== XPC-GFP interactome versus GFP-NLS in UV-C-irradiated human U2OS cells ==

XPC is the lesion-recognition factor that starts global genome nucleotide excision repair, the pathway that removes UV-induced DNA damage. GFP-tagged XPC was re-expressed from a doxycycline-inducible site in XPC-knockout U2OS osteosarcoma cells and pulled down with GFP-binding beads, with nuclear-targeted GFP as the control bait. Both cell lines were irradiated with UV-C (20 J/m2) and harvested 1 h later, and lysates were treated with nuclease before the pull-down.

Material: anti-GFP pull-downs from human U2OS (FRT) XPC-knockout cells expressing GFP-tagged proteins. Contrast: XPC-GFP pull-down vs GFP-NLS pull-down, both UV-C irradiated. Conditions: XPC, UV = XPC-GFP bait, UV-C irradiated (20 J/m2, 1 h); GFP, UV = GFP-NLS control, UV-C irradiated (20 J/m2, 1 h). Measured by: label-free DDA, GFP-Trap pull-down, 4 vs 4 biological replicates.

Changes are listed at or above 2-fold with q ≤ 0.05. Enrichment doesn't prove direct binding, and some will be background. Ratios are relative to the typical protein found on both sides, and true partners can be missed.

Of 1304 proteins compared, 77 were enriched.

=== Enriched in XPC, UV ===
* XPC [Q01831]: 7200x, 4/4 agree
* RAD23B [P54727]: 4700x, 4/4 agree
* CETN2 [P41208]: 970x, 4/4 agree
* ERCC3 [P19447]: 83x, 4/4 agree
* ADNP [Q9H2P0]: 40x, 4/4 agree
* ZMYM3 [Q14202]: 33x, 4/4 agree
* GTF2H4 [Q92759]: 28x, 4/4 agree
* TCF20 [Q9UGU0]: 22x, 4/4 agree
* CBX3 [Q13185]: 18x, 4/4 agree
* CSNK2A1/CSNK2A3 [P68400]: 18x, 4/4 agree
* ZMYND8 [Q9ULU4]: 15x, 4/4 agree
* MRPS2 [Q9Y399]: 15x, 4/4 agree
* USP7 [Q93009]: 14x, 4/4 agree
* PTCD3 [Q96EY7]: 14x, 4/4 agree
* CSNK2B [P67870]: 13x, 4/4 agree
* CBX5 [P45973]: 13x, 4/4 agree
* CBX1 [P83916]: 12x, 4/4 agree
* CHAMP1 [Q96JM3]: 12x, 4/4 agree
* MTA2 [O94776]: 11x, 4/4 agree
* PARP1 [P09874]: 11x, 4/4 agree
* MRPS15 [P82914]: 11x, 4/4 agree
* LIG3 [P49916]: 11x, 4/4 agree
* MRPS27 [Q92552]: 11x, 4/4 agree
* CUL4A [Q13619]: 11x, 4/4 agree
* CHD4 [Q14839]: 11x, 4/4 agree
* RLF [Q13129]: 10x, 4/4 agree
* LAS1L [Q9Y4W2]: 10x, 4/4 agree
* WIZ [O95785]: 9.9x, 4/4 agree
* GATAD2B [Q8WXI9]: 9.6x, 4/4 agree
* CSNK2A2 [P19784]: 9.5x, 4/4 agree
* EHMT1 [Q9H9B1]: 9.2x, 4/4 agree
* SMARCA1 [P28370]: 8.9x, 4/4 agree
* MRPS23 [Q9Y3D9]: 7.9x, 4/4 agree
* HMG20A [Q9NP66]: 7.9x, 4/4 agree
* HDAC1 [Q13547]: 7.5x, 4/4 agree
* MTA1 [Q13330]: 7.1x, 4/4 agree
* RBBP4 [Q09028]: 7x, 4/4 agree
* GTF2H2C/GTF2H2 [Q6P1K8]: 7x, 4/4 agree
* NAP1L1 [P55209]: 6.8x, 4/4 agree
* MRPS35 [P82673]: 6.7x, 4/4 agree
* UBC [P0CG48]: 6.6x, 4/4 agree
* CUL4B [Q13620]: 6.5x, 4/4 agree
* RCOR1 [Q9UKL0]: 6.3x, 4/4 agree
* PHF14 [O94880]: 6x, 4/4 agree
* ZNF280C [Q8ND82]: 6x, 4/4 agree
* MRPS9 [P82933]: 6x, 4/4 agree
* RBBP7 [Q16576]: 5.6x, 4/4 agree
* DAP3 [P51398]: 5.4x, 4/4 agree
* HDAC2 [Q92769]: 5.4x, 4/4 agree
* GATAD2A [Q86YP4]: 5.2x, 4/4 agree
* MRPS7 [Q9Y2R9]: 5.1x, 4/4 agree
* TASOR [Q9UK61]: 4.3x, 4/4 agree
* KPNA3 [O00505]: 4x, 3/3 agree
* SLTM [Q9NWH9]: 3.7x, 4/4 agree
* YBX3 [P16989]: 3.6x, 4/4 agree
* DDB1 [Q16531]: 3.6x, 4/4 agree
* KPNA1 [P52294]: 3.5x, 4/4 agree
* RFC1 [P35251]: 3.1x, 4/4 agree
* TRIM28 [Q13263]: 3.1x, 4/4 agree
* RALY [Q9UKM9]: 2.9x, 4/4 agree
* RRP12 [Q5JTH9]: 2.9x, 4/4 agree
* PRKRA [O75569]: 2.8x, 4/4 agree
* UHRF1 [Q96T88]: 2.7x, 4/4 agree
* HNRNPC [P07910]: 2.6x, 4/4 agree
* MPG [P29372]: 2.5x, 4/4 agree
* XRCC6 [P12956]: 2.5x, 4/4 agree
* XRCC5 [P13010]: 2.1x, 4/4 agree
* PPM1G [O15355]: 2.1x, 4/4 agree

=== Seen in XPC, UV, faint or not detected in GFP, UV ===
* GTF2H3 [Q13889]: 4/4 replicates
* MBD3 [O95983]: 4/4 replicates
* ZNF462 [Q96JM2]: 4/4 replicates
* ADNP2 [Q6IQ32]: 4/4 replicates
* ZNF532 [Q9HCE3]: 4/4 replicates
* MRPS33 [Q9Y291]: 4/4 replicates
* GTF2H5 [Q6ZYL4]: 4/4 replicates
* ZNF687 [Q8N1G0]: 4/4 replicates
* WTAP [Q15007]: 4/4 replicates

XPC's constitutive partners RAD23B and centrin-2 are the strongest co-purifying proteins, and TFIIH subunits (ERCC3, GTF2H3, GTF2H4, GTF2H5) and CUL4A of the DDB2 damage-recognition ligase are also enriched. PARP1 and LIG3 also co-purify, as do NuRD components (CHD4, MTA2, GATAD2B, MBD3, RBBP4) and HP1 proteins (CBX1, CBX3, CBX5). The mitochondrial ribosomal proteins in the list are frequent background in such pull-downs.